MGAL_10B092212B – Reticulocalbin-3 in Mytilus galloprovincialis

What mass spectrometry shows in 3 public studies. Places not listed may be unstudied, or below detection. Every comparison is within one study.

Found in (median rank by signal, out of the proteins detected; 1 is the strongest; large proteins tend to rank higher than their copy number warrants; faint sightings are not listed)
gill | #160 of 3600 (1 study)
oocytes | #200 of 2700 (1 study)
hemocytes | #340 of 1100 (1 study)